## Escherichia coli perM Putative permease PerM

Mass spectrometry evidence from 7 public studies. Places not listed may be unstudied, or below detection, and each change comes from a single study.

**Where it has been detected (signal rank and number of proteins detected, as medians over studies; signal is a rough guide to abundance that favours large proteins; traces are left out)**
cultured cells	no. 1400 of 2600 (4 studies, 1100 to 1700)
biofilm	no. 1500 of 2400 (1 study)

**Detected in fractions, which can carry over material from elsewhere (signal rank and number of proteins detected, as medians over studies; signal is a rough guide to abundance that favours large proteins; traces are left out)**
cultured cells, membrane vesicles, gradient fraction 3	no. 450 of 1600 (1 study)
cultured cells, membrane vesicles, gradient fraction 4	no. 500 of 2000 (1 study)
cultured cells, membrane vesicles, gradient fraction 5	no. 560 of 2000 (1 study)

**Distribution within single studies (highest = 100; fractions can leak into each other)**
fractions of cultured cells: membrane vesicles, gradient fraction 4 100, membrane vesicles, gradient fraction 3 92, membrane vesicles, gradient fraction 5 79, membrane vesicles, gradient fraction 2 71, down to membrane vesicles 32

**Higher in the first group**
hfq deletion vs wild type — Escherichia coli K-12 MG1655 cells grown in Gutnick minimal medium and nitrogen-starved for 24 h — 1.4× (n=3)